pqn-41, Polyglutamine-repeat protein pqn-41, Caenorhabditis elegans

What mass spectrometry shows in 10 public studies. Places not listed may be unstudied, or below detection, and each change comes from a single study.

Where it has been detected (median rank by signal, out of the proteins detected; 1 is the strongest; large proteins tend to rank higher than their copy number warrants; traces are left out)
• whole body: #1500 of 5700 (2 studies, 990 to 2000)
• embryo: #1200 of 1900 (1 study)
• dauer larva: #2000 of 3100 (1 study)
• whole organism: #3000 of 4800 (2 studies, 2900 to 3000)

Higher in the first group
• ufd-3 mutant vs wild type, in whole Caenorhabditis elegans worms: 2.3× (n=3)
• added Sip1 vs no added chaperone, in soluble fraction of lysate from non-synchronized hsp-17 deletion Caenorhabditis elegans heated at 37 °C: 1.5× (n=4)
• day 5 vs day 1 of adulthood, wild type, in whole adult C. elegans worms: 2.5× (n=4)
• day 15 vs day 1 of adulthood, wild type, in whole adult C. elegans worms: 3.4× (n=4)

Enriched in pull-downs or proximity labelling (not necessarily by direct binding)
• SUTU-7::TurboID pull-down vs rab-3 promoter TurboID control pull-down, in streptavidin pull-downs from whole-worm lysates of Caenorhabditis elegans: 6.2× (n=3)